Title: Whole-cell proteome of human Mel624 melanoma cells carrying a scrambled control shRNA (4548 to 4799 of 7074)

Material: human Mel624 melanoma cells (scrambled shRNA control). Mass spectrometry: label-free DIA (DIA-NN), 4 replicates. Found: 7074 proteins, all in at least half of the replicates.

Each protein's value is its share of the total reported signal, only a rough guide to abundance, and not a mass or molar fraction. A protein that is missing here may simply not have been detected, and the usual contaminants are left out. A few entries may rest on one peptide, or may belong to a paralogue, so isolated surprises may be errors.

4548. Small integral membrane protein 13 (SMIM13)	10 ppm
4549. Activated CDC42 kinase 1 (TNK2)	10 ppm
4550. Protein transport protein Sec24B (SEC24B)	10 ppm
4551. Integrin alpha-11 (ITGA11)	10 ppm
4552. Post-GPI attachment to proteins factor 6 (PGAP6)	10 ppm
4553. Signal transducer and activator of transcription 5A (STAT5A/STAT5B)	10 ppm
4554. Nuclear receptor corepressor 1 (NCOR1)	10 ppm
4555. DCN1-like protein 5 (DCUN1D5)	10 ppm
4556. Transmembrane protein 120B (TMEM120B)	10 ppm
4557. 5'-3' exoribonuclease 1 (XRN1)	10 ppm
4558. Myotubularin-related protein 5 (SBF1)	10 ppm
4559. RING finger protein 11 (RNF11)	10 ppm
4560. Thioredoxin domain-containing protein 9 (TXNDC9)	10 ppm
4561. DCC-interacting protein 13-alpha (APPL1)	10 ppm
4562. Splicing factor C9orf78 (C9orf78)	10 ppm
4563. Methylenetetrahydrofolate reductase (NADPH) (MTHFR)	10 ppm
4564. BRISC complex subunit Abraxas 2 (ABRAXAS2)	10 ppm
4565. Threonylcarbamoyl-AMP synthase (YRDC)	10 ppm
4566. BRCA1-A complex subunit RAP80 (UIMC1)	10 ppm
4567. Centrosomal protein of 41 kDa (CEP41)	10 ppm
4568. Cyclic AMP-dependent transcription factor ATF-1 (ATF1)	10 ppm
4569. Peroxisomal leader peptide-processing protease (TYSND1)	10 ppm
4570. Rab5 GDP/GTP exchange factor (RABGEF1)	10 ppm
4571. Prefoldin subunit 4 (PFDN4)	10 ppm
4572. Thiamine transporter 1 (SLC19A2)	10 ppm
4573. Ubinuclein-1 (UBN1)	10 ppm
4574. Endoribonuclease LACTB2 (LACTB2)	10 ppm
4575. BCL2/adenovirus E1B 19 kDa protein-interacting protein 3-like (BNIP3L)	10 ppm
4576. Succinate dehydrogenase assembly factor 2, mitochondrial (SDHAF2)	10 ppm
4577. Lysine-specific demethylase 5B (KDM5B)	10 ppm
4578. Cytosolic phospholipase A2 (PLA2G4A)	10 ppm
4579. Heat shock 70 kDa protein 14 (HSPA14)	10 ppm
4580. Probable ATP-dependent RNA helicase DHX40 (DHX40)	10 ppm
4581. OTU domain-containing protein 7B (OTUD7B)	10 ppm
4582. Ubiquitin domain-containing protein UBFD1 (UBFD1)	10 ppm
4583. Geranylgeranyl transferase type-2 subunit beta (RABGGTB)	10 ppm
4584. Deoxyhypusine hydroxylase (DOHH)	10 ppm
4585. UPF0461 protein C5orf24 (C5orf24)	10 ppm
4586. LanC-like protein 2 (LANCL2)	10 ppm
4587. Circadian clock protein PASD1 (PASD1)	10 ppm, seen in 2 of 4
4588. Serine hydrolase RBBP9 (RBBP9)	10 ppm
4589. DNA-directed RNA polymerase III subunit RPC6 (POLR3F)	10 ppm
4590. Regulator of nonsense transcripts 2 (UPF2)	10 ppm
4591. FERM domain-containing protein 6 (FRMD6)	10 ppm
4592. Splicing factor Cactin (CACTIN)	10 ppm
4593. tRNA-splicing endonuclease subunit Sen15 (TSEN15)	10 ppm
4594. Cell cycle progression protein 1 (CCPG1)	10 ppm
4595. Endonuclease G, mitochondrial (ENDOG)	10 ppm
4596. FAST kinase domain-containing protein 1, mitochondrial (FASTKD1)	10 ppm
4597. Pseudouridylate synthase RPUSD2 (RPUSD2)	10 ppm
4598. COP9 signalosome complex subunit 5 (COPS5)	10 ppm
4599. Exocyst complex component 1 (EXOC1)	10 ppm
4600. DNA polymerase beta (POLB)	10 ppm
4601. Formin-like protein 2 (FMNL2)	10 ppm
4602. Zinc finger protein 580 (ZNF580)	10 ppm
4603. Cyclin-D1-binding protein 1 (CCNDBP1)	10 ppm
4604. Anaphase-promoting complex subunit 16 (ANAPC16)	10 ppm
4605. Clavesin-2 (CLVS2)	10 ppm
4606. Serine/threonine-protein phosphatase 2A 55 kDa regulatory subunit B alpha isoform (PPP2R2A/PPP2R2C)	10 ppm
4607. E3 ubiquitin-protein ligase RNF170 (RNF170)	10 ppm
4608. Biogenesis of lysosome-related organelles complex 1 subunit 5 (BLOC1S5)	10 ppm
4609. Pyridoxal kinase (PDXK)	10 ppm
4610. UBX domain-containing protein 8 (UBXN8)	10 ppm
4611. Adaptin ear-binding coat-associated protein 2 (NECAP2)	10 ppm
4612. Proton-coupled zinc antiporter SLC30A1 (SLC30A1)	10 ppm
4613. Myelin transcription factor 1-like protein (MYT1L)	10 ppm
4614. 6-phosphofructo-2-kinase/fructose-2,6-bisphosphatase 3 (PFKFB3)	10 ppm
4615. Probable helicase with zinc finger domain (HELZ)	10 ppm
4616. Protein AAR2 homolog (AAR2)	10 ppm
4617. Thioredoxin reductase-like selenoprotein T (SELENOT)	10 ppm
4618. PHD finger protein 1 (PHF1)	10 ppm
4619. Mitochondrial fission regulator 1-like (MTFR1L)	9.9 ppm
4620. Butyrophilin subfamily 2 member A1 (BTN2A1)	9.9 ppm
4621. Mannose-1-phosphate guanylyltransferase regulatory subunit alpha (GMPPA)	9.9 ppm
4622. Delta(14)-sterol reductase TM7SF2 (TM7SF2)	9.9 ppm
4623. Disintegrin and metalloproteinase domain-containing protein 15 (ADAM15)	9.9 ppm
4624. Tetratricopeptide repeat protein 4 (TTC4)	9.9 ppm
4625. UPF0235 protein C15orf40 (C15orf40)	9.9 ppm
4626. Brefeldin A-inhibited guanine nucleotide-exchange protein 2 (ARFGEF2)	9.9 ppm
4627. Helicase MOV-10 (MOV10)	9.9 ppm
4628. Vesicle-trafficking protein SEC22a (SEC22A)	9.9 ppm
4629. Cullin-3 (CUL3)	9.9 ppm
4630. Protein PRRC2B (PRRC2B)	9.9 ppm
4631. Bax inhibitor 1 (TMBIM6)	9.9 ppm
4632. NCK-interacting protein with SH3 domain (NCKIPSD)	9.9 ppm
4633. GTP-binding protein 8 (GTPBP8)	9.8 ppm
4634. RING finger protein unkempt homolog (UNK)	9.8 ppm
4635. Dihydrofolate reductase (DHFR)	9.8 ppm
4636. Protein BANP (BANP)	9.8 ppm
4637. Fumarylacetoacetase (FAH)	9.8 ppm
4638. Osteopontin (SPP1)	9.8 ppm
4639. Nuclear receptor subfamily 4 group A member 3 (NR4A3)	9.8 ppm
4640. Protein unc-93 homolog B1 (UNC93B1)	9.8 ppm
4641. Transcription termination factor 2 (TTF2)	9.8 ppm
4642. Zinc finger protein 444 (ZNF444)	9.8 ppm
4643. Peregrin (BRPF1)	9.8 ppm
4644. Neugrin (NGRN)	9.8 ppm
4645. Peflin (PEF1)	9.8 ppm
4646. Vacuolar ATPase assembly integral membrane protein VMA21 (VMA21)	9.8 ppm
4647. Ubiquitin carboxyl-terminal hydrolase 9X (USP9X)	9.8 ppm
4648. Zinc finger protein 267 (ZNF267)	9.8 ppm
4649. Sulfate transporter (SLC26A2)	9.8 ppm
4650. Glucocorticoid modulatory element-binding protein 1 (GMEB1)	9.8 ppm
4651. Conserved oligomeric Golgi complex subunit 8 (COG8)	9.8 ppm
4652. Cysteine-rich PDZ-binding protein (CRIPT)	9.8 ppm
4653. UV-stimulated scaffold protein A (UVSSA)	9.8 ppm
4654. Death-associated protein kinase 1 (DAPK1)	9.8 ppm
4655. WD repeat domain phosphoinositide-interacting protein 1 (WIPI1)	9.8 ppm
4656. Zinc finger protein 697 (ZNF697)	9.8 ppm
4657. tRNA N(3)-cytidine methyltransferase METTL2B (METTL2B)	9.8 ppm
4658. Kynureninase (KYNU)	9.8 ppm
4659. Sterol regulatory element-binding protein cleavage-activating protein (SCAP)	9.8 ppm
4660. Serine/threonine-protein kinase N1 (PKN1)	9.7 ppm
4661. Cip1-interacting zinc finger protein (CIZ1)	9.7 ppm
4662. mRNA decay activator protein ZFP36L2 (ZFP36L2)	9.7 ppm
4663. BTB/POZ domain-containing protein KCTD2 (KCTD2)	9.7 ppm
4664. Dynactin subunit 5 (DCTN5)	9.7 ppm
4665. 5'(3')-deoxyribonucleotidase, cytosolic type (NT5C)	9.7 ppm
4666. Sodium/hydrogen exchanger 6 (SLC9A6)	9.7 ppm
4667. Translocon-associated protein subunit beta (SSR2)	9.7 ppm
4668. Serine/threonine-protein phosphatase 2A 56 kDa regulatory subunit epsilon isoform (PPP2R5E)	9.7 ppm
4669. Histone H1.3 (H1-3)	9.7 ppm
4670. HEAT repeat-containing protein 3 (HEATR3)	9.7 ppm
4671. Histone-lysine N-methyltransferase SETDB2 (SETDB2)	9.7 ppm
4672. Pecanex-like protein 3 (PCNX3)	9.6 ppm
4673. Serine/threonine-protein phosphatase 4 catalytic subunit (PPP4C)	9.6 ppm
4674. PDZ and LIM domain protein 1 (PDLIM1)	9.6 ppm
4675. Zinc finger and BTB domain-containing protein 21 (ZBTB21)	9.6 ppm
4676. UDP-N-acetylhexosamine pyrophosphorylase-like protein 1 (UAP1L1)	9.6 ppm
4677. Survival motor neuron protein (SMN1)	9.6 ppm
4678. Mitochondrial fission regulator 1 (MTFR1)	9.6 ppm
4679. Ferroptosis suppressor protein 1 (AIFM2)	9.6 ppm
4680. DNA-directed RNA polymerase II subunit GRINL1A, isoforms 4/5 (POLR2M)	9.6 ppm
4681. Zinc finger protein 706 (ZNF706)	9.6 ppm
4682. CB1 cannabinoid receptor-interacting protein 1 (CNRIP1)	9.6 ppm
4683. Gamma-tubulin complex component 2 (TUBGCP2)	9.6 ppm
4684. Fructosamine-3-kinase (FN3K)	9.6 ppm
4685. Ribosomal protein S6 kinase alpha-5 (RPS6KA5/RPS6KA4)	9.6 ppm
4686. Vacuolar protein sorting-associated protein 52 homolog (VPS52)	9.6 ppm
4687. Ral GTPase-activating protein subunit beta (RALGAPB)	9.5 ppm
4688. Pleckstrin homology domain-containing family G member 3 (PLEKHG3)	9.5 ppm
4689. Zinc transporter ZIP11 (SLC39A11)	9.5 ppm
4690. Death-associated protein 1 (DAP)	9.5 ppm
4691. Metalloproteinase inhibitor 1 (TIMP1)	9.5 ppm
4692. Tax1-binding protein 3 (TAX1BP3)	9.5 ppm
4693. Dynein light chain Tctex-type 1 (DYNLT1)	9.5 ppm
4694. Ferritin light chain (FTL)	9.5 ppm
4695. Proline-rich AKT1 substrate 1 (AKT1S1)	9.5 ppm
4696. Cyclin-dependent kinase 17 (CDK17)	9.5 ppm
4697. Bridge-like lipid transfer protein family member 2 (BLTP2)	9.5 ppm
4698. Adenylyltransferase and sulfurtransferase MOCS3 (MOCS3)	9.5 ppm
4699. Gamma-aminobutyric acid receptor-associated protein (GABARAP)	9.5 ppm
4700. RILP-like protein 1 (RILPL1)	9.5 ppm
4701. 3-keto-steroid reductase/17-beta-hydroxysteroid dehydrogenase 7 (HSD17B7)	9.5 ppm
4702. Homeobox protein Hox-A4 (HOXA4)	9.5 ppm
4703. RalBP1-associated Eps domain-containing protein 1 (REPS1)	9.5 ppm
4704. Transcription factor Sp3 (SP3)	9.5 ppm
4705. Volume-regulated anion channel subunit LRRC8D (LRRC8D)	9.4 ppm
4706. Retinoic acid receptor RXR-beta (RXRB)	9.4 ppm
4707. N-alpha-acetyltransferase 25, NatB auxiliary subunit (NAA25)	9.4 ppm
4708. Purine nucleoside phosphorylase (PNP)	9.4 ppm
4709. Centrin-3 (CETN3)	9.4 ppm
4710. tRNA-dihydrouridine(47) synthase [NAD(P)(+)]-like (DUS3L)	9.4 ppm
4711. Adipose-secreted signaling protein (ADISSP)	9.4 ppm
4712. Ubiquitin carboxyl-terminal hydrolase 33 (USP33)	9.4 ppm
4713. Transcription factor JunB (JUNB)	9.4 ppm
4714. Centromere protein V (CENPV)	9.4 ppm
4715. SHC SH2 domain-binding protein 1 (SHCBP1)	9.4 ppm
4716. Lethal(3)malignant brain tumor-like protein 3 (L3MBTL3)	9.4 ppm
4717. Peptide chain release factor 1-like, mitochondrial (MTRF1L)	9.4 ppm
4718. COMM domain-containing protein 1 (COMMD1)	9.4 ppm
4719. Tumor protein D52 (TPD52)	9.4 ppm
4720. Merlin (NF2)	9.4 ppm
4721. Zinc finger protein 644 (ZNF644)	9.4 ppm
4722. Conserved oligomeric Golgi complex subunit 3 (COG3)	9.4 ppm
4723. Lysine-specific demethylase 3B (KDM3B)	9.4 ppm
4724. Ribonuclease H2 subunit B (RNASEH2B)	9.4 ppm
4725. Queuosine 5'-phosphate N-glycosylase/hydrolase (QNG1)	9.4 ppm
4726. Prolyl endopeptidase-like (PREPL)	9.3 ppm
4727. Pentatricopeptide repeat-containing protein 2, mitochondrial (PTCD2)	9.3 ppm
4728. Mediator of RNA polymerase II transcription subunit 9 (MED9)	9.3 ppm
4729. Myosin light chain 1/3, skeletal muscle isoform (MYL1/MYL3)	9.3 ppm
4730. Ephrin type-A receptor 2 (EPHA2)	9.3 ppm
4731. NEDD8-activating enzyme E1 catalytic subunit (UBA3)	9.3 ppm
4732. Ribonuclease P protein subunit p20 (POP7)	9.3 ppm
4733. N-alpha-acetyltransferase 16, NatA auxiliary subunit (NAA16/NAA15)	9.3 ppm
4734. Regulator of G-protein signaling 10 (RGS10)	9.3 ppm
4735. Protein FAM219B (FAM219B)	9.3 ppm
4736. Protein O-mannosyl-transferase 1 (POMT1)	9.3 ppm
4737. INO80 complex subunit E (INO80E)	9.3 ppm
4738. Partner of Y14 and mago (PYM1)	9.3 ppm
4739. BRO1 domain-containing protein BROX (BROX)	9.2 ppm
4740. General transcription factor IIH subunit 4 (GTF2H4)	9.2 ppm
4741. NGFI-A-binding protein 1 (NAB1/NAB2)	9.2 ppm, seen in 3 of 4
4742. Histone-lysine N-methyltransferase SETD2 (SETD2)	9.2 ppm
4743. Ubiquitin-conjugating enzyme E2 R2 (UBE2R2)	9.2 ppm
4744. Protein PBDC1 (PBDC1)	9.2 ppm
4745. SUZ RNA-binding domain-containing (SZRD1)	9.2 ppm
4746. Calcium and integrin-binding protein 1 (CIB1)	9.2 ppm
4747. BAG family molecular chaperone regulator 3 (BAG3)	9.2 ppm
4748. Breast cancer anti-estrogen resistance protein 1 (BCAR1)	9.2 ppm
4749. Striatin-interacting protein 1 (STRIP1/STRIP2)	9.2 ppm
4750. WW domain-binding protein 4 (WBP4)	9.2 ppm
4751. Serine/threonine-protein kinase D2 (PRKD2)	9.2 ppm
4752. Protein FAM168A (FAM168A)	9.2 ppm
4753. Mechanosensitive cation channel TMEM63A (TMEM63A)	9.2 ppm
4754. Olfactory receptor 1L6 (OR1L6/OR1L4/OR6N1/…)	9.2 ppm
4755. Glycosaminoglycan xylosylkinase (FAM20B)	9.2 ppm
4756. Cullin-2 (CUL2)	9.1 ppm
4757. Lysosomal dipeptide transporter MFSD1 (MFSD1)	9.1 ppm
4758. Biogenesis of lysosome-related organelles complex 1 subunit 1 (BLOC1S1)	9.1 ppm
4759. Type II inositol 1,4,5-trisphosphate 5-phosphatase (INPP5B)	9.1 ppm
4760. Metalloendopeptidase OMA1, mitochondrial (OMA1)	9.1 ppm
4761. E3 ubiquitin-protein ligase RNF169 (RNF169)	9.1 ppm
4762. UBX domain-containing protein 7 (UBXN7)	9.1 ppm
4763. Protein phosphatase 1D (PPM1D)	9.1 ppm
4764. Chromosome-associated kinesin KIF4A (KIF4A)	9.1 ppm
4765. Tyrosine-protein phosphatase non-receptor type 2 (PTPN2)	9.1 ppm
4766. Endoplasmic reticulum mannosyl-oligosaccharide 1,2-alpha-mannosidase (MAN1B1)	9.1 ppm
4767. Endoplasmic reticulum-Golgi intermediate compartment protein 2 (ERGIC2)	9.1 ppm
4768. Nidogen-1 (NID1)	9.1 ppm
4769. E3 ubiquitin-protein ligase TRIM33 (TRIM33)	9.1 ppm
4770. Calpain-5 (CAPN5)	9.1 ppm
4771. Bis(monoacylglycero)phosphate synthase CLN5 (CLN5)	9.1 ppm
4772. Katanin p60 ATPase-containing subunit A1 (KATNA1/KATNAL1)	9.1 ppm
4773. tRNA (guanine(6)-N(2))-methyltransferase THUMP3 (THUMPD3)	9.1 ppm
4774. Zinc finger protein 292 (ZNF292)	9.1 ppm
4775. Misshapen-like kinase 1 (MINK1)	9.1 ppm
4776. Serine/threonine-protein kinase TAO1 (TAOK1/TAOK3)	9.1 ppm
4777. Telomeric repeat-binding factor 2 (TERF2)	9 ppm
4778. NudC domain-containing protein 1 (NUDCD1)	9 ppm
4779. Zinc finger homeobox protein 3 (ZFHX3)	9 ppm
4780. Mitochondrial outer membrane protein SLC25A46 (SLC25A46)	9 ppm
4781. Mitogen-activated protein kinase kinase kinase 4 (MAP3K4)	9 ppm
4782. NHL repeat-containing protein 2 (NHLRC2)	9 ppm
4783. Protein HGH1 homolog (HGH1)	9 ppm
4784. Piezo-type mechanosensitive ion channel component 1 (PIEZO1)	9 ppm
4785. Ribonuclease P protein subunit p29 (POP4)	9 ppm
4786. Pro-cathepsin H (CTSH)	9 ppm
4787. Contactin-1 (CNTN1)	9 ppm
4788. Ankyrin repeat domain-containing protein 54 (ANKRD54)	8.9 ppm
4789. Plastin-1 (PLS1)	8.9 ppm
4790. Thiopurine S-methyltransferase (TPMT)	8.9 ppm
4791. Selenocysteine-specific elongation factor (EEFSEC)	8.9 ppm
4792. Protein phosphatase 1A (PPM1A)	8.9 ppm
4793. DnaJ homolog subfamily C member 17 (DNAJC17)	8.9 ppm
4794. Sialin (SLC17A5)	8.9 ppm
4795. Lipid droplet-associated hydrolase (LDAH)	8.9 ppm
4796. Transcriptional adapter 2-beta (TADA2B)	8.9 ppm
4797. D-2-hydroxyglutarate dehydrogenase, mitochondrial (D2HGDH)	8.9 ppm
4798. Protein kinase C epsilon type (PRKCE)	8.9 ppm
4799. X-box-binding protein 1 (XBP1)	8.9 ppm, seen in 3 of 4